## COP9 signalosome complex subunit 6 (COPS6) in Homo sapiens (entries 1 to 285 of 857)

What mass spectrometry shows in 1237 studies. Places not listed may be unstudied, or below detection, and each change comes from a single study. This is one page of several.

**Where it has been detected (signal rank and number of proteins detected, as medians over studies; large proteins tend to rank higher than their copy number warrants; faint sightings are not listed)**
2-cell embryo — #320 of 6100 (1 study)
germinal vesicle oocytes — #350 of 6000 (1 study)
IMR-90 cells — #610 of 7500 (1 study)
293T cells (Homo sapiens with Severe acute respiratory syndrome coronavirus 2) — #700 of 7600 (1 study)
type 2 skeletal muscle fibers — #360 of 1900 (1 study)
femoral artery — #560 of 3600 (1 study)
OECM-1 cells — #790 of 6700 (1 study)
blood — #450 of 2200 (2 studies, 450 to 460)
aortic smooth muscle cells — #710 of 5300 (1 study)
oocytes — #470 of 1900 (1 study)
LN-18 cells — #510 of 2300 (1 study)
type 1 skeletal muscle fibers — #470 of 1900 (1 study)
internal thoracic artery endothelial cells — #600 of 3000 (1 study)
teratoma — #640 of 3400 (1 study)
blastocyst — #840 of 5800 (1 study)
143B cells — #780 of 4500 (1 study)
retinal pigment epithelium — #980 of 7100 (1 study)
293T cells — #850 of 5400 (2 studies, 680 to 1000)
1321N1 cells — #1300 of 11000 (1 study)
pheochromocytoma cells — #740 of 3600 (1 study)
induced neurons — #970 of 5900 (5 studies, 850 to 3000)
SaOS-2 cells — #930 of 5400 (2 studies, 640 to 1200)
mammary xenograft tumor (Homo sapiens with Mus musculus) — #1100 of 8100 (1 study)
temporal cortex — #890 of 4800 (2 studies, 830 to 940)
BxPC-3 cells — #740 of 3300 (3 studies, 740 to 1200)
medulla oblongata — #700 of 2900 (1 study)
PEER cells — #760 of 3400 (1 study)
cortical organoids — #920 of 4900 (4 studies, 880 to 1000)
stratum corneum — #780 of 3500 (1 study)
thrombus — #460 of 1200 (1 study)
KARPAS-45 cells — #770 of 3400 (1 study)
lymphoma cell lines — #1300 of 9100 (1 study)
endothelial cells — #880 of 4300 (1 study)
LN-229 cells — #600 of 2000 (2 studies, 180 to 1000)
red blood cells — #400 of 840 (3 studies, 380 to 470)
medulloblastoma tumor — #1300 of 8300 (1 study)
lens — #410 of 880 (2 studies, 330 to 490)
TT cells — #1300 of 8100 (1 study)
SK-N-BE(2)-C cells — #970 of 4700 (1 study)
LNCaP cells — #1000 of 5000 (8 studies, middle half 920 to 1300)
DU145 cells — #1100 of 6200 (2 studies, 680 to 1600)
NCI-H1650 cells — #840 of 3300 (1 study)
CCRF-CEM cells — #870 of 3600 (1 study)
iPSC-derived midbrain dopaminergic neurons — #1200 of 6800 (2 studies, 1100 to 1300)
prostate tumor orthograft (Homo sapiens with Mus musculus) — #790 of 3000 (1 study)
BLM cells — #1300 of 7700 (1 study)
urothelial tumor cells — #910 of 3700 (1 study)
SUP-T1 cells — #780 of 2700 (2 studies, 750 to 800)
prostate cancer organoids — #1300 of 7100 (1 study)
SK-MEL-147 cells — #1300 of 8000 (1 study)
semen — #640 of 1800 (1 study)
lentoid bodies — #1400 of 8700 (1 study)
Panc 10.05 cells — #1100 of 5500 (1 study)
LPS141 cells — #1200 of 6600 (1 study)
PNT1A cells — #1100 of 5300 (1 study)
cardiac endothelial cells — #1400 of 8400 (1 study)
brain endothelial cells — #1400 of 8500 (1 study)
VCaP cells — #1200 of 6300 (2 studies, 1000 to 1400)
cerebral organoids — #1100 of 5400 (9 studies, middle half 960 to 1200)
H1299 cells — #1300 of 7300 (3 studies, 860 to 1700)
Flp-In 293 cells — #1400 of 7700 (1 study)
Jurkat cells — #1200 of 6200 (17 studies, middle half 990 to 1500)
ES-2 cells — #1100 of 4800 (1 study)
urothelial tumoroids — #960 of 3800 (1 study)
iPSC-derived podocytes — #910 of 3400 (1 study)
ALL-SIL cells — #900 of 3300 (1 study)
articular chondrocytes — #1300 of 7200 (1 study)
hippocampal graft (Homo sapiens with Mus musculus) — #1400 of 7600 (1 study)
HCCLM3 cells — #1200 of 5800 (1 study)
coronary artery endothelial cells — #990 of 3900 (4 studies, 630 to 1500)
iPSC-derived cardiomyocyte differentiation culture — #1000 of 4400 (1 study)
LOUCY cells — #970 of 3600 (1 study)
retina — #1000 of 4100 (2 studies, 630 to 1400)
middle temporal gyrus — #910 of 3200 (1 study)
COR-L24 cells — #1500 of 8500 (1 study)
N/TERT keratinocytes — #1100 of 4700 (1 study)
LS180 cells — #1700 of 11000 (1 study)
parietal cortex — #980 of 3700 (1 study)
pelvis — #1200 of 5400 (1 study)
cultured cancer cells — #1500 of 8300 (1 study)
bone marrow reticulocytes — #680 of 1700 (1 study)
HPNE cells — #1100 of 4900 (1 study)
telencephalic organoids — #1200 of 5900 (1 study)
dental pulp stem cells — #1100 of 4400 (1 study)
placenta barrier model — #1400 of 7000 (1 study)
lung endothelial cells — #1500 of 8500 (1 study)
sensorimotor cortex — #930 of 3200 (1 study)
NB1 cells — #1500 of 8300 (2 studies, 930 to 2100)
prostate cancer cells — #1400 of 7100 (3 studies, 1200 to 2600)
BJ-5ta cells — #1300 of 6400 (1 study)
SK-MEL-2 cells — #1300 of 6600 (1 study)
Ramos cells — #1100 of 4500 (5 studies, 470 to 1300)
OVCAR-3 cells — #1400 of 7300 (3 studies, 1300 to 3000)
HPB-ALL cells — #940 of 3200 (1 study)
HAP1 cells — #1400 of 7000 (12 studies, middle half 1100 to 1900)
HT-29 cells — #1400 of 7500 (5 studies, 1300 to 3900)
OV81.2 cells — #1400 of 7200 (1 study)
LGG275 astrocytoma cells — #1200 of 5300 (1 study)
MO3.13 cells — #940 of 3200 (1 study)
peripheral blood leukocytes — #1100 of 4100 (1 study)
BJ fibroblasts — #840 of 2500 (1 study)
HMy2.C1R cells — #1500 of 7700 (1 study)
paraganglioma — #990 of 3500 (1 study)
WM239A cells — #1400 of 7200 (1 study)
iPSC-derived neuronal cells — #1500 of 7600 (1 study)
P12-ICHIKAWA cells — #980 of 3300 (1 study)
occipital cortex — #1000 of 3800 (1 study)
meibomian gland carcinoma cells — #1000 of 3800 (1 study)
Tig120 fibroblasts — #1000 of 3500 (1 study)
HSB-2 cells — #990 of 3300 (1 study)
HUVEC — #1400 of 6300 (6 studies, 1100 to 3200)
cytotrophoblast progenitor cells — #920 of 2900 (1 study)
HMEC-1 cells — #990 of 3300 (1 study)
limbal epithelial stem cells — #1100 of 4100 (1 study)
dentate gyrus — #1200 of 4900 (1 study)
HBEC3-KT cells — #1200 of 4600 (1 study)
jejunal enteroids — #1400 of 6700 (1 study)
temporal lobe — #1100 of 3800 (1 study)
memory T cells — #1300 of 5500 (1 study)
iPSC-derived astrocytes (Homo sapiens with JC polyomavirus) — #1500 of 7600 (1 study)
cortical plate — #880 of 2600 (1 study)
cervical squamous cell carcinoma cells — #1400 of 6300 (1 study)
liver endothelial cells — #1600 of 8400 (1 study)
MOLT-16 cells — #1000 of 3400 (1 study)
kidney endothelial cells — #1600 of 8500 (1 study)
epidermis of skin equivalent — #1000 of 3700 (1 study)
A1847 cells — #1200 of 4400 (1 study)
cardiac organoids — #1300 of 5200 (2 studies, 1100 to 1400)
neural stem cells — #1600 of 8400 (2 studies, 1400 to 1800)
HEK293 cells — #1300 of 6000 (47 studies, middle half 1100 to 1900)
induced pluripotent stem cells — #1500 of 7000 (20 studies, middle half 1300 to 1800)
stem cell-derived islets — #1200 of 4700 (1 study)
iPSC-derived midbrain progenitor cells — #1400 of 6700 (1 study)
cerebral cortex — #1300 of 5500 (5 studies, 730 to 1800)
SK-N-BE(2) cells — #1400 of 6600 (2 studies, 960 to 1900)
bronchial epithelial cells (Homo sapiens with Severe acute respiratory syndrome-related coronavirus) — #1300 of 5400 (1 study)
U1 cells (Homo sapiens with Human immunodeficiency virus 1) — #1400 of 6400 (1 study)
AML blasts — #1300 of 5800 (2 studies, 970 to 1700)
iPSC-derived cardiomyocytes — #1400 of 6000 (7 studies, 870 to 2600)
medulloblastoma — #1600 of 7700 (2 studies, 1200 to 1900)
skin organoid epidermis — #1500 of 7100 (1 study)
BT-474 cells — #1400 of 5800 (4 studies, 970 to 1800)
SH-SY5Y cells — #1500 of 7100 (13 studies, middle half 1400 to 1900)
SK-N-SH cells (Homo sapiens with Japanese encephalitis virus) — #1000 of 3200 (1 study)
SCC61 cells — #1000 of 3300 (1 study)
microglia — #1500 of 7200 (1 study)
endothelial colony forming cells — #1600 of 8300 (1 study)
HEK293T cells (Homo sapiens with Severe acute respiratory syndrome coronavirus 2) — #1300 of 5200 (1 study)
neurons — #1400 of 5800 (1 study)
osteoblasts — #1500 of 7100 (1 study)
foreskin fibroblasts — #980 of 3000 (3 studies, 970 to 2900)
A2780 cells — #1500 of 7300 (3 studies, 1200 to 1900)
blood outgrowth endothelial cells — #1700 of 8300 (1 study)
NCI-H1975 cells — #1300 of 5500 (2 studies, 1300 to 1400)
MV4-11 cells — #1500 of 6700 (5 studies, 920 to 2200)
bronchial epithelial cells (Homo sapiens with Severe acute respiratory syndrome coronavirus 2) — #1300 of 5400 (1 study)
SKOV3-IP1 cells — #1400 of 6300 (1 study)
sperm — #1300 of 5000 (5 studies, 650 to 1700)
double-positive cells — #1400 of 5800 (1 study)
iPSC-derived myoblasts — #1400 of 5700 (1 study)
cholangiocytes — #1600 of 7500 (1 study)
naive T cells — #1300 of 5400 (1 study)
C-28/I2 cells — #1100 of 3800 (1 study)
pancreatic duct-like organoids — #1300 of 5200 (2 studies, 1300 to 1400)
left atrium — #1300 of 5300 (1 study)
cancer-associated fibroblasts — #1500 of 6700 (2 studies, 990 to 2000)
HFF-1 cells (Homo sapiens with Human betaherpesvirus 5) — #1300 of 5100 (1 study)
JeKo-1 cells — #1400 of 5500 (1 study)
A431 cells — #1400 of 6200 (4 studies, 1200 to 1700)
U2OS cells — #1300 of 5200 (18 studies, middle half 1300 to 1800)
SK-N-SH cells — #1100 of 3300 (1 study)
ovarian tumor — #1600 of 7300 (3 studies, 1500 to 2100)
UM-UC-3 cells — #1200 of 4100 (2 studies, 1100 to 1300)
NIH:OVCAR-3 cells — #1300 of 4900 (1 study)
ventricular zone — #940 of 2600 (1 study)
OVSAHO cells — #1300 of 5000 (1 study)
brainstem — #1200 of 4000 (1 study)
reticulocytes — #630 of 1200 (1 study)
RPE1 cells — #1300 of 4600 (3 studies, 1000 to 1600)
endometrium — #1200 of 4000 (1 study)
neural progenitor cells — #1200 of 4000 (6 studies, 630 to 1800)
iPSC-derived cardioids — #1300 of 4600 (1 study)
HFF-1 cells — #1300 of 4700 (4 studies, 870 to 1400)
premotor cortex — #1100 of 3700 (1 study)
EBC-1 cells — #1600 of 7100 (1 study)
bone marrow mesenchymal progenitor cells — #1100 of 3500 (1 study)
JHOC-5 cells — #1600 of 6900 (2 studies, 1300 to 1800)
T-REx-293 cells — #1600 of 7100 (2 studies, 680 to 2500)
IGROV1 cells — #1400 of 5200 (1 study)
BT-20 cells — #1500 of 6000 (2 studies, 880 to 2000)
SK-N-SH cells (Homo sapiens with West Nile virus) — #1100 of 3200 (1 study)
HEK293T cells — #1400 of 5300 (44 studies, middle half 1100 to 1700)
CaOV3 cells — #1300 of 5000 (1 study)
22Rv1 cells — #1400 of 5600 (6 studies, 860 to 2900)
WaGa cells (Homo sapiens with Merkel cell polyomavirus) — #1200 of 4200 (1 study)
CD4+CCR6+ T cells — #1300 of 5000 (1 study)
HT-1080 cells — #1400 of 5000 (5 studies, 830 to 2200)
stem cell-derived cerebral organoids — #1400 of 5600 (1 study)
SU-DIPGXIII cells — #980 of 2600 (1 study)
SiHa cells (Homo sapiens with Human papillomavirus type 16) — #1200 of 3900 (1 study)
MIA PaCa-2 cells — #1400 of 5600 (10 studies, middle half 1300 to 1700)
AML cells — #1500 of 5800 (4 studies, 1200 to 3200)
prostate — #1300 of 4700 (2 studies, 970 to 1600)
brain organoids (Homo sapiens with Oropouche virus) — #1400 of 5200 (1 study)
MKL-1 cells (Homo sapiens with Merkel cell polyomavirus) — #1200 of 3900 (1 study)
ERα-CALUX cells — #1300 of 4700 (1 study)
H441 cells — #1700 of 7700 (2 studies, 1600 to 1700)
osteosarcoma cells — #1600 of 7100 (1 study)
Ewing sarcoma xenograft tumors (Homo sapiens with Mus musculus) — #1400 of 5600 (1 study)
2102Ep cells — #1100 of 3200 (1 study)
synovial membrane — #1600 of 7000 (1 study)
fibroblasts — #1500 of 5700 (6 studies, 1200 to 2400)
HCT-15 cells — #1500 of 5900 (2 studies, 1300 to 1600)
LNCaP-abl cells — #850 of 1900 (1 study)
mesangial cells — #1600 of 6800 (1 study)
SK-OV-3 cells — #1400 of 4800 (3 studies, 1100 to 1600)
left ventricle myocardium — #1000 of 2700 (2 studies, 980 to 1100)
ARPE-19 cells — #1600 of 6600 (2 studies, 1400 to 1800)
substantia nigra — #1400 of 4800 (3 studies, 940 to 2800)
RD cells — #1700 of 7700 (2 studies, 1200 to 2300)
myoblasts (Homo sapiens with Zika virus) — #1100 of 3300 (1 study)
HLE-B3 cells — #1300 of 4600 (1 study)
A549-hACE2 cells — #1600 of 6700 (1 study)
QH cells — #1200 of 3500 (1 study)
skin fibroblasts — #1300 of 4100 (9 studies, middle half 1100 to 1700)
cultured adipocytes — #1500 of 6000 (1 study)
dermal fibroblasts — #1500 of 5700 (9 studies, middle half 1300 to 1600)
imBMEP-A cells — #1200 of 3500 (1 study)
lung microvascular endothelial cells — #1300 of 4600 (1 study)
SNU-387 cells — #1600 of 6300 (2 studies)
epidermis — #1000 of 2600 (1 study)
LX-2 cells — #1700 of 7300 (2 studies, 1500 to 1900)
Panc-1 cells — #1500 of 5900 (7 studies, 1300 to 2200)
THP-1 cells (Homo sapiens with Semliki Forest virus) — #1400 of 4900 (1 study)
frontal cortex — #1200 of 3900 (4 studies, 1000 to 1800)
BE(2)-C cells — #1500 of 5400 (2 studies, 1200 to 1700)
Caco-2 cells — #1400 of 5200 (5 studies, 1100 to 2200)
Caco-2 cells (Homo sapiens with Severe acute respiratory syndrome coronavirus 2) — #1400 of 5100 (4 studies, 1400 to 2000)
synovial fibroblasts — #1600 of 6000 (1 study)
brainstem organoids — #1100 of 3000 (1 study)
AsPC-1 cells — #1300 of 4000 (3 studies, 960 to 1500)
SUM159PT cells — #1500 of 5600 (5 studies, 1100 to 2800)
A549-hACE2 cells (Homo sapiens with Severe acute respiratory syndrome coronavirus 2) — #1700 of 6700 (1 study)
SW480 cells — #1700 of 6700 (8 studies, middle half 1400 to 2000)
iPSC-derived retinal pigment epithelium — #1800 of 7600 (1 study)
glioblastoma tumor — #1100 of 3100 (1 study)
carotid atherosclerotic plaque — #1300 of 4400 (1 study)
OE33 cells — #1400 of 4600 (2 studies, 1200 to 1500)
kidney tubular epithelial cells — #2000 of 9200 (1 study)
iPSC-derived neurons — #1700 of 6800 (6 studies, 960 to 1900)
SK-MEL-28 cells — #2100 of 11000 (1 study)
PC-3 cells — #1600 of 5800 (10 studies, middle half 1400 to 1800)
vertebra — #1600 of 5700 (1 study)
valve interstitial cells — #1800 of 7600 (1 study)
pluripotent stem cells — #1600 of 5600 (1 study)
SNU-C5 cells (Homo sapiens with Escherichia coli) — #2000 of 9100 (1 study)
OPM-2 cells — #1900 of 8100 (1 study)
liver sinusoidal endothelial cells — #1700 of 6800 (1 study)
Merkel cell carcinoma xenograft tumor (Homo sapiens with Mus musculus) — #2100 of 11000 (1 study)
myoblasts — #1100 of 2700 (2 studies)
pericytes — #1700 of 6500 (1 study)
pancreatic stellate cells — #1400 of 4200 (1 study)
HCT116 cells — #1500 of 5400 (32 studies, middle half 1300 to 2000)
differentiated neural progenitor cells — #1600 of 5900 (1 study)
H1792 cells — #1100 of 2900 (1 study)
HEK293 Flp-In cells — #1900 of 8400 (1 study)
white matter — #1300 of 3600 (3 studies, 970 to 1900)
left ventricle — #1500 of 5000 (5 studies, 1200 to 2800)
OE19 cells — #1200 of 3200 (1 study)
NCI-H2030 cells — #1600 of 5600 (2 studies, 1500 to 1700)
MOLM-13 cells — #1500 of 4800 (4 studies, 1300 to 2400)
right ventricle myocardium — #1100 of 2600 (1 study)
exocrine pancreas — #1600 of 5800 (2 studies, 1400 to 1800)
hepatic progenitor cells — #1200 of 3400 (1 study)
SW48 cells — #1200 of 3400 (1 study)
hematopoietic stem cells — #1200 of 3500 (1 study)
tumor pericytes — #1600 of 5600 (1 study)
organotypic epidermis — #1700 of 6700 (1 study)
mammary epithelial and breast cancer cell lines — #1400 of 4300 (1 study)
ChiPS4 cells — #1300 of 3900 (1 study)
umbilical vein endothelial cells — #1600 of 5600 (4 studies, 1300 to 2200)
SW620 cells — #1500 of 5000 (6 studies, 1100 to 1900)
esophagus — #1600 of 5900 (2 studies, 1500 to 1800)
MDA-MB-468 cells — #1600 of 5600 (5 studies, 1400 to 2000)
myocardium — #1100 of 2800 (1 study)